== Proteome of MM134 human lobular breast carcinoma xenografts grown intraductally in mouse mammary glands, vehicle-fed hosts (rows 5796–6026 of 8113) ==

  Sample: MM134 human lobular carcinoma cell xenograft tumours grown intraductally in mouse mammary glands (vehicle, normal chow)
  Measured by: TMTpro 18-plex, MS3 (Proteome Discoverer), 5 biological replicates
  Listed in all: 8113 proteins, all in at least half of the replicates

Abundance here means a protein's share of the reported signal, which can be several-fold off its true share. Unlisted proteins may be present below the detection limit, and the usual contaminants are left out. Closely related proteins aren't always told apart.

symbol,accession,protein name,organism,abundance (ppm),found in
Klhdc4,Q921I2,Kelch domain-containing protein 4,Mus musculus,23,5/5
QPCTL,Q9NXS2,Glutaminyl-peptide cyclotransferase-like protein,Homo sapiens,23,3/5
Man1a1,P45700,"Mannosyl-oligosaccharide 1,2-alpha-mannosidase IA",Mus musculus,23,5/5
CSNK1E,P49674,Casein kinase I isoform epsilon,Homo sapiens,23,5/5
SPATS2L,Q9NUQ6,SPATS2-like protein,Homo sapiens,23,5/5
WDR91,A4D1P6,WD repeat-containing protein 91,Homo sapiens,23,5/5
OCRL,Q01968,Inositol polyphosphate 5-phosphatase OCRL,Homo sapiens,23,5/5
UTP20,O75691,Small subunit processome component 20 homolog,Homo sapiens,23,5/5
MDN1,Q9NU22,Midasin,Homo sapiens,23,3/5
EMD,P50402,Emerin,Homo sapiens,23,5/5
Prxl2b,Q9DB60,Prostamide/prostaglandin F synthase,Mus musculus,23,5/5
Tubb6,Q922F4,Tubulin beta-6 chain,Mus musculus,23,5/5
Pde2a,Q922S4,"cGMP-dependent 3',5'-cyclic phosphodiesterase",Mus musculus,23,5/5
STX6,O43752,Syntaxin-6,Homo sapiens,23,3/5
Map3k5,O35099,Mitogen-activated protein kinase kinase kinase 5,Mus musculus,23,5/5
SCAP,Q12770,Sterol regulatory element-binding protein cleavage-activating protein,Homo sapiens,23,5/5
LARP4,Q71RC2,La-related protein 4,Homo sapiens,23,5/5
PRPF39,Q86UA1,Pre-mRNA-processing factor 39,Homo sapiens,23,5/5
ATP6AP2,O75787,Renin receptor,Homo sapiens,23,5/5
Cetn2,Q9R1K9,Centrin-2,Mus musculus,23,5/5
Srp14,P16254,Signal recognition particle 14 kDa protein,Mus musculus,23,3/5
SNX16,P57768,Sorting nexin-16,Homo sapiens,23,5/5
PHF12,Q96QT6,PHD finger protein 12,Homo sapiens,23,5/5
Synpo,Q8CC35,Synaptopodin,Mus musculus,23,5/5
Lnpep,Q8C129,Leucyl-cystinyl aminopeptidase,Mus musculus,23,5/5
VRK2,Q86Y07,Serine/threonine-protein kinase VRK2,Homo sapiens,23,5/5
Pld3,O35405,5'-3' exonuclease PLD3,Mus musculus,23,5/5
GFRA1,P56159,GDNF family receptor alpha-1,Homo sapiens,23,5/5
ACAP2,Q15057,"Arf-GAP with coiled-coil, ANK repeat and PH domain-containing protein 2",Homo sapiens,23,5/5
Epb41,P48193,Protein 4.1,Mus musculus,23,5/5
RAC2,P15153,Ras-related C3 botulinum toxin substrate 2,Homo sapiens,23,3/5
DENND2D,Q9H6A0,DENN domain-containing protein 2D,Homo sapiens,23,5/5
Nln,Q91YP2,"Neurolysin, mitochondrial",Mus musculus,23,5/5
GNB1L,Q9BYB4,Guanine nucleotide-binding protein subunit beta-like protein 1,Homo sapiens,23,5/5
ADCY5,O95622,Adenylate cyclase type 5,Homo sapiens,23,5/5
MAP3K20,Q9NYL2,Mitogen-activated protein kinase kinase kinase 20,Homo sapiens,23,5/5
CHMP4C,Q96CF2,Charged multivesicular body protein 4c,Homo sapiens,23,5/5
Dazap1,Q9JII5,DAZ-associated protein 1,Mus musculus,23,5/5
Dpp3,Q99KK7,Dipeptidyl peptidase 3,Mus musculus,23,5/5
Hook1,Q8BIL5,Protein Hook homolog 1,Mus musculus,23,5/5
UQCC4,Q4G0I0,Ubiquinol-cytochrome c reductase complex assembly factor 4,Homo sapiens,23,5/5
Ndufv3,Q8BK30,"NADH dehydrogenase [ubiquinone] flavoprotein 3, mitochondrial",Mus musculus,23,5/5
Psmb3,Q9R1P1,Proteasome subunit beta type-3,Mus musculus,23,5/5
AK6,Q9Y3D8,Adenylate kinase isoenzyme 6,Homo sapiens,23,5/5
TARDBP,Q13148,TAR DNA-binding protein 43,Homo sapiens,23,5/5
Decr2,Q9WV68,"Peroxisomal 2,4-dienoyl-CoA reductase [(3E)-enoyl-CoA-producing]",Mus musculus,23,3/5
CTDP1,Q9Y5B0,RNA polymerase II subunit A C-terminal domain phosphatase,Homo sapiens,23,5/5
PITHD1,Q9GZP4,PITH domain-containing protein 1,Homo sapiens,23,5/5
Rnpep,Q8VCT3,Aminopeptidase B,Mus musculus,23,5/5
NAALADL2,Q58DX5,Inactive N-acetylated-alpha-linked acidic dipeptidase-like protein 2,Homo sapiens,23,5/5
F10,O88947,Coagulation factor X,Mus musculus,23,5/5
Otub1,Q7TQI3,Ubiquitin thioesterase OTUB1,Mus musculus,23,3/5
Stat5b,P42232,Signal transducer and activator of transcription 5B,Mus musculus,23,5/5
F12,Q80YC5,Coagulation factor XII,Mus musculus,23,5/5
CCZ1B,P86790,Vacuolar fusion protein CCZ1 homolog B,Homo sapiens,23,5/5
PHC3,Q8NDX5,Polyhomeotic-like protein 3,Homo sapiens,23,5/5
PPIE,Q9UNP9,Peptidyl-prolyl cis-trans isomerase E,Homo sapiens,23,5/5
PCLAF,Q15004,PCNA-associated factor,Homo sapiens,23,3/5
PRR36,Q9H6K5,Proline-rich protein 36,Homo sapiens,23,5/5
MDK,P21741,Midkine,Homo sapiens,23,3/5
Gbe1,Q9D6Y9,"1,4-alpha-glucan-branching enzyme",Mus musculus,23,5/5
Ndufa4,Q62425,Cytochrome c oxidase subunit NDUFA4,Mus musculus,23,5/5
SFXN4,Q6P4A7,Sideroflexin-4,Homo sapiens,23,5/5
FASTKD2,Q9NYY8,"FAST kinase domain-containing protein 2, mitochondrial",Homo sapiens,23,5/5
FAM91A1,Q658Y4,Protein FAM91A1,Homo sapiens,23,5/5
PALM2AKAP2,Q9Y2D5,PALM2-AKAP2 fusion protein,Homo sapiens,23,5/5
Pa2g4,P50580,Proliferation-associated protein 2G4,Mus musculus,23,5/5
PTRH2,Q9Y3E5,"Peptidyl-tRNA hydrolase 2, mitochondrial",Homo sapiens,23,5/5
Col4a1,P02463,Collagen alpha-1(IV) chain,Mus musculus,22,5/5
Cnot2,Q8C5L3,CCR4-NOT transcription complex subunit 2,Mus musculus,22,5/5
WASHC5,Q12768,WASH complex subunit 5,Homo sapiens,22,5/5
CNST,Q6PJW8,Consortin,Homo sapiens,22,5/5
Pef1,Q8BFY6,Peflin,Mus musculus,22,5/5
CCDC93,Q567U6,Coiled-coil domain-containing protein 93,Homo sapiens,22,5/5
C6orf132,Q5T0Z8,Uncharacterized protein C6orf132,Homo sapiens,22,5/5
GEMIN4,P57678,Gem-associated protein 4,Homo sapiens,22,5/5
ANO10,Q9NW15,Anoctamin-10,Homo sapiens,22,5/5
Lgmn,O89017,Legumain,Mus musculus,22,5/5
WWP1,Q9H0M0,NEDD4-like E3 ubiquitin-protein ligase WWP1,Homo sapiens,22,5/5
Tenm4,Q3UHK6,Teneurin-4,Mus musculus,22,5/5
Pxn,Q8VI36,Paxillin,Mus musculus,22,5/5
UBE2J1,Q9Y385,Ubiquitin-conjugating enzyme E2 J1,Homo sapiens,22,5/5
GABARAPL2,P60520,Gamma-aminobutyric acid receptor-associated protein-like 2,Homo sapiens,22,5/5
GPCPD1,Q9NPB8,Glycerophosphocholine phosphodiesterase GPCPD1,Homo sapiens,22,5/5
Mycbp,Q9EQS3,c-Myc-binding protein,Mus musculus,22,5/5
CASP2,P42575,Caspase-2,Homo sapiens,22,5/5
WASF2,Q9Y6W5,Actin-binding protein WASF2,Homo sapiens,22,5/5
Upf1,Q9EPU0,Regulator of nonsense transcripts 1,Mus musculus,22,5/5
CLPTM1L,Q96KA5,Lipid scramblase CLPTM1L,Homo sapiens,22,5/5
Synj2bp,Q9D6K5,Synaptojanin-2-binding protein,Mus musculus,22,5/5
EARS2,Q5JPH6,"Nondiscriminating glutamyl-tRNA synthetase EARS2, mitochondrial",Homo sapiens,22,5/5
SNRNP200,O75643,U5 small nuclear ribonucleoprotein 200 kDa helicase,Homo sapiens,22,5/5
E2F4,Q16254,Transcription factor E2F4,Homo sapiens,22,5/5
TSPAN14,Q8NG11,Tetraspanin-14,Homo sapiens,22,5/5
PGGHG,Q32M88,Protein-glucosylgalactosylhydroxylysine glucosidase,Homo sapiens,22,5/5
Lama1,P19137,Laminin subunit alpha-1,Mus musculus,22,5/5
ERG28,Q9UKR5,Ergosterol biosynthetic protein 28 homolog,Homo sapiens,22,5/5
NHERF2,Q15599,Na(+)/H(+) exchange regulatory cofactor NHE-RF2,Homo sapiens,22,5/5
CSDE1,O75534,Cold shock domain-containing protein E1,Homo sapiens,22,5/5
FBXO22,Q8NEZ5,F-box only protein 22,Homo sapiens,22,5/5
IWS1,Q96ST2,Protein IWS1 homolog,Homo sapiens,22,5/5
TBC1D23,Q9NUY8,TBC1 domain family member 23,Homo sapiens,22,5/5
EFCAB7,A8K855,EF-hand calcium-binding domain-containing protein 7,Homo sapiens,22,5/5
FEZ2,Q9UHY8,Fasciculation and elongation protein zeta-2,Homo sapiens,22,5/5
Rad23a,P54726,UV excision repair protein RAD23 homolog A,Mus musculus,22,5/5
Trap1,Q9CQN1,"Heat shock protein 75 kDa, mitochondrial",Mus musculus,22,5/5
UPF2,Q9HAU5,Regulator of nonsense transcripts 2,Homo sapiens,22,3/5
DBNDD1,Q9H9R9,Dysbindin domain-containing protein 1,Homo sapiens,22,5/5
Txndc9,Q9CQ79,Thioredoxin domain-containing protein 9,Mus musculus,22,5/5
B3GLCT,Q6Y288,"Beta-1,3-glucosyltransferase",Homo sapiens,22,5/5
KIN,O60870,DNA/RNA-binding protein KIN17,Homo sapiens,22,5/5
STT3A,P46977,Dolichyl-diphosphooligosaccharide--protein glycosyltransferase subunit STT3A,Homo sapiens,22,5/5
Nrdc,Q8BHG1,Nardilysin,Mus musculus,22,5/5
Rbmxl1,Q91VM5,"RNA binding motif protein, X-linked-like-1",Mus musculus,22,5/5
GPD1L,Q8N335,Glycerol-3-phosphate dehydrogenase 1-like protein,Homo sapiens,22,5/5
AUH,Q13825,"Methylglutaconyl-CoA hydratase, mitochondrial",Homo sapiens,22,5/5
Rab34,Q64008,Ras-related protein Rab-34,Mus musculus,22,5/5
NDOR1,Q9UHB4,NADPH-dependent diflavin oxidoreductase 1,Homo sapiens,22,5/5
Dtd2,Q8BHA3,D-aminoacyl-tRNA deacylase 2,Mus musculus,22,5/5
SLC12A9,Q9BXP2,Solute carrier family 12 member 9,Homo sapiens,22,5/5
Stxbp3,Q60770,Syntaxin-binding protein 3,Mus musculus,22,5/5
SESN2,P58004,Sestrin-2,Homo sapiens,22,5/5
Mybph,P70402,Myosin-binding protein H,Mus musculus,22,5/5
HEATR6,Q6AI08,HEAT repeat-containing protein 6,Homo sapiens,22,5/5
EMC2,Q15006,ER membrane protein complex subunit 2,Homo sapiens,22,5/5
Serpina3c,P29621,Serine protease inhibitor A3C,Mus musculus,22,5/5
FBXL20,Q96IG2,F-box/LRR-repeat protein 20,Homo sapiens,22,5/5
SNAP29,O95721,Synaptosomal-associated protein 29,Homo sapiens,22,5/5
CHUK,O15111,Inhibitor of nuclear factor kappa-B kinase subunit alpha,Homo sapiens,22,5/5
TMEM223,A0PJW6,Transmembrane protein 223,Homo sapiens,22,5/5
Mthfd1l,Q3V3R1,"Monofunctional C1-tetrahydrofolate synthase, mitochondrial",Mus musculus,22,5/5
Nt5c3a,Q9D020,Cytosolic 5'-nucleotidase 3A,Mus musculus,22,5/5
INPP5A,Q14642,Inositol polyphosphate-5-phosphatase A,Homo sapiens,22,5/5
Kirrel1,Q80W68,Kin of IRRE-like protein 1,Mus musculus,22,5/5
Gpd1l,Q3ULJ0,Glycerol-3-phosphate dehydrogenase 1-like protein,Mus musculus,22,5/5
GMPPA,Q96IJ6,Mannose-1-phosphate guanylyltransferase regulatory subunit alpha,Homo sapiens,22,5/5
USP9X,Q93008,Ubiquitin carboxyl-terminal hydrolase 9X,Homo sapiens,22,5/5
ZFYVE9,O95405,Zinc finger FYVE domain-containing protein 9,Homo sapiens,22,5/5
NDST1,P52848,Bifunctional heparan sulfate N-deacetylase/N-sulfotransferase 1,Homo sapiens,22,5/5
Fdx1,P46656,"Adrenodoxin, mitochondrial",Mus musculus,22,5/5
PTDSS1,P48651,Phosphatidylserine synthase 1,Homo sapiens,22,5/5
Heph,Q9Z0Z4,Hephaestin,Mus musculus,22,5/5
MAPK8IP3,Q9UPT6,C-Jun-amino-terminal kinase-interacting protein 3,Homo sapiens,22,5/5
ARPC5L,Q9BPX5,Actin-related protein 2/3 complex subunit 5-like protein,Homo sapiens,22,5/5
Lrrn4cl,Q3TYX2,LRRN4 C-terminal-like protein,Mus musculus,22,3/5
LMTK2,Q8IWU2,Serine/threonine-protein kinase LMTK2,Homo sapiens,22,5/5
Vnn1,Q9Z0K8,Pantetheinase,Mus musculus,22,5/5
H2BC20P,Q6DN03,Putative histone H2B type 2-C,Homo sapiens,22,5/5
TPK1,Q9H3S4,Thiamine pyrophosphokinase 1,Homo sapiens,22,5/5
MAT2A,P31153,S-adenosylmethionine synthase isoform type-2,Homo sapiens,22,5/5
Golga5,Q9QYE6,Golgin subfamily A member 5,Mus musculus,22,5/5
Cend1,Q9JKC6,Cell cycle exit and neuronal differentiation protein 1,Mus musculus,22,5/5
WASHC2C,Q9Y4E1,WASH complex subunit 2C,Homo sapiens,22,5/5
MZB1,Q8WU39,Marginal zone B- and B1-cell-specific protein,Homo sapiens,22,5/5
TRAPPC12,Q8WVT3,Trafficking protein particle complex subunit 12,Homo sapiens,22,5/5
EAPP,Q56P03,E2F-associated phosphoprotein,Homo sapiens,22,5/5
IVL,P07476,Involucrin,Homo sapiens,21,5/5
PLXNA1,Q9UIW2,Plexin-A1,Homo sapiens,21,5/5
TFB2M,Q9H5Q4,"Dimethyladenosine transferase 2, mitochondrial",Homo sapiens,21,5/5
STK25,O00506,Serine/threonine-protein kinase 25,Homo sapiens,21,5/5
SIL1,Q9H173,Nucleotide exchange factor SIL1,Homo sapiens,21,5/5
Snap29,Q9ERB0,Synaptosomal-associated protein 29,Mus musculus,21,5/5
Scara5,Q8K299,Scavenger receptor class A member 5,Mus musculus,21,5/5
KCNMA1,Q12791,Calcium-activated potassium channel subunit alpha-1,Homo sapiens,21,3/5
Rcc2,Q8BK67,Protein RCC2,Mus musculus,21,5/5
ATP6V0A4,Q9HBG4,V-type proton ATPase 116 kDa subunit a 4,Homo sapiens,21,5/5
TPPP,O94811,Tubulin polymerization-promoting protein,Homo sapiens,21,3/5
USP4,Q13107,Ubiquitin carboxyl-terminal hydrolase 4,Homo sapiens,21,5/5
Farsa,Q8C0C7,Phenylalanine--tRNA ligase alpha subunit,Mus musculus,21,5/5
Cd180,Q62192,CD180 antigen,Mus musculus,21,5/5
CHMP6,Q96FZ7,Charged multivesicular body protein 6,Homo sapiens,21,5/5
TPPP3,Q9BW30,Tubulin polymerization-promoting protein family member 3,Homo sapiens,21,5/5
PWP2,Q15269,Periodic tryptophan protein 2 homolog,Homo sapiens,21,5/5
ATG9A,Q7Z3C6,Autophagy-related protein 9A,Homo sapiens,21,5/5
Npc2,Q9Z0J0,NPC intracellular cholesterol transporter 2,Mus musculus,21,5/5
MAPK13,O15264,Mitogen-activated protein kinase 13,Homo sapiens,21,5/5
ADSS1,Q8N142,Adenylosuccinate synthetase isozyme 1,Homo sapiens,21,5/5
FRA10AC1,Q70Z53,Protein FRA10AC1,Homo sapiens,21,5/5
FAM32A,Q9Y421,Protein FAM32A,Homo sapiens,21,5/5
NPEPL1,Q8NDH3,Probable aminopeptidase NPEPL1,Homo sapiens,21,5/5
LAMTOR2,Q9Y2Q5,Ragulator complex protein LAMTOR2,Homo sapiens,21,5/5
Gfpt2,Q9Z2Z9,Glutamine--fructose-6-phosphate aminotransferase [isomerizing] 2,Mus musculus,21,5/5
Fcgr2,P08101,Low affinity immunoglobulin gamma Fc region receptor II,Mus musculus,21,5/5
Fcgr3,P08508,Low affinity immunoglobulin gamma Fc region receptor III,Mus musculus,21,5/5
Uap1l1,Q3TW96,UDP-N-acetylhexosamine pyrophosphorylase-like protein 1,Mus musculus,21,5/5
NKTR,P30414,NK-tumor recognition protein,Homo sapiens,21,5/5
ACOT8,O14734,Acyl-coenzyme A thioesterase 8,Homo sapiens,21,5/5
Prrc1,Q3UPH1,Protein PRRC1,Mus musculus,21,5/5
Mmp2,P33434,72 kDa type IV collagenase,Mus musculus,21,5/5
Gpc6,Q9R087,Glypican-6,Mus musculus,21,5/5
Rab21,P35282,Ras-related protein Rab-21,Mus musculus,21,5/5
MFAP5,Q13361,Microfibrillar-associated protein 5,Homo sapiens,21,5/5
CSGALNACT2,Q8N6G5,Chondroitin sulfate N-acetylgalactosaminyltransferase 2,Homo sapiens,21,5/5
EXOC4,Q96A65,Exocyst complex component 4,Homo sapiens,21,5/5
Sqor,Q9R112,"Sulfide:quinone oxidoreductase, mitochondrial",Mus musculus,21,5/5
Ckap5,A2AGT5,Cytoskeleton-associated protein 5,Mus musculus,21,5/5
Steap4,Q923B6,Metalloreductase STEAP4,Mus musculus,21,5/5
Itga3,Q62470,Integrin alpha-3,Mus musculus,21,5/5
F8a1,Q00558,40-kDa huntingtin-associated protein,Mus musculus,21,5/5
NUDT16L1,Q9BRJ7,Tudor-interacting repair regulator protein,Homo sapiens,21,5/5
MZT2B,Q6NZ67,Mitotic-spindle organizing protein 2B,Homo sapiens,21,3/5
WASHC4,Q2M389,WASH complex subunit 4,Homo sapiens,21,3/5
Parp3,Q3ULW8,Protein mono-ADP-ribosyltransferase PARP3,Mus musculus,21,5/5
Niban2,Q8R1F1,Protein Niban 2,Mus musculus,21,5/5
Islr,Q6GU68,Immunoglobulin superfamily containing leucine-rich repeat protein,Mus musculus,21,5/5
CDC23,Q9UJX2,Cell division cycle protein 23 homolog,Homo sapiens,21,5/5
SLC25A19,Q9HC21,Mitochondrial thiamine pyrophosphate carrier,Homo sapiens,21,5/5
Glrx5,Q80Y14,"Glutaredoxin-related protein 5, mitochondrial",Mus musculus,21,5/5
ATXN3,P54252,Ataxin-3,Homo sapiens,21,5/5
Hnmt,Q91VF2,Histamine N-methyltransferase,Mus musculus,21,5/5
Kyat3,Q71RI9,Kynurenine--oxoglutarate transaminase 3,Mus musculus,21,5/5
PAFAH2,Q99487,"Platelet-activating factor acetylhydrolase 2, cytoplasmic",Homo sapiens,21,5/5
Aif1,O70200,Allograft inflammatory factor 1,Mus musculus,21,3/5
METTL3,Q86U44,N(6)-adenosine-methyltransferase catalytic subunit METTL3,Homo sapiens,21,5/5
Hmgcs2,P54869,"Hydroxymethylglutaryl-CoA synthase, mitochondrial",Mus musculus,21,5/5
OSTF1,Q92882,Osteoclast-stimulating factor 1,Homo sapiens,21,5/5
TC2N,Q8N9U0,Tandem C2 domains nuclear protein,Homo sapiens,21,5/5
PUM2,Q8TB72,Pumilio homolog 2,Homo sapiens,21,5/5
NRBP2,Q9NSY0,Nuclear receptor-binding protein 2,Homo sapiens,21,5/5
AGA,P20933,N(4)-(beta-N-acetylglucosaminyl)-L-asparaginase,Homo sapiens,21,5/5
NUMB,P49757,Protein numb homolog,Homo sapiens,21,5/5
Rnasel,Q05921,2-5A-dependent ribonuclease,Mus musculus,21,5/5
CRTC2,Q53ET0,CREB-regulated transcription coactivator 2,Homo sapiens,21,5/5
TMEM128,Q5BJH2,Transmembrane protein 128,Homo sapiens,21,5/5
Prpsap2,Q8R574,Phosphoribosyl pyrophosphate synthase-associated protein 2,Mus musculus,21,5/5
Rab11fip5,Q8R361,Rab11 family-interacting protein 5,Mus musculus,21,5/5
Trim28,Q62318,Transcription intermediary factor 1-beta,Mus musculus,21,5/5
ISY1,Q9ULR0,Pre-mRNA-splicing factor ISY1 homolog,Homo sapiens,21,5/5
GABPB2,Q8TAK5,GA-binding protein subunit beta-2,Homo sapiens,21,5/5
INPP5J,Q15735,"Phosphatidylinositol 4,5-bisphosphate 5-phosphatase A",Homo sapiens,21,5/5
DPP8,Q6V1X1,Dipeptidyl peptidase 8,Homo sapiens,21,5/5